== Arabidopsis thaliana STY8, Serine/threonine-protein kinase STY8 [O22558] ==

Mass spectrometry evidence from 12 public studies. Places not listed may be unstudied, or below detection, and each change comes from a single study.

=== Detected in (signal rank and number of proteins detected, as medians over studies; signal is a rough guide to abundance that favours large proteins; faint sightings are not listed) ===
mature pollen [rank 260 of 3700 (1 study)]
seed [rank 2000 of 7800 (1 study)]
root [rank 2500 of 7600 (3 studies, 2000 to 2600)]
seedling [rank 2500 of 5400 (5 studies, 1800 to 3900)]
cell suspension culture [rank 3000 of 4800 (1 study)]

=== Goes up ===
nitrogen starvation vs control with nitrogen — Arabidopsis thaliana Col-0 plants — 2.2-fold (n=4)
nitrogen starvation vs control with nitrogen, in atg7 knockout — Arabidopsis thaliana plants — 2.1-fold (n=4)
nitrogen starvation vs control with nitrogen, in atg8 nine-gene mutant — Arabidopsis thaliana plants — 3.4-fold (n=4)

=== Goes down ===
Cvi-0 vs Col-0, imbibed seeds, monosomal fraction — seeds of Arabidopsis thaliana accession Cvi-0 vs seeds of Arabidopsis thaliana accession Col-0 — 1.9-fold (n=3)
Cvi-0 vs Col-0, imbibed seeds, polysomal fraction — seeds of Arabidopsis thaliana accession Cvi-0 vs seeds of Arabidopsis thaliana accession Col-0 — 2.8-fold (n=3)
carbon starvation vs control with carbon — Arabidopsis thaliana Col-0 plants — 1.8-fold (n=4)
carbon starvation vs control with carbon, in atg5 knockout — Arabidopsis thaliana plants — 3.1-fold (n=4)
carbon starvation vs control with carbon, in atg7 knockout — Arabidopsis thaliana plants — 2.1-fold (n=4)
carbon starvation vs control with carbon, in atg8 nine-gene mutant — Arabidopsis thaliana plants — 2.2-fold (n=4)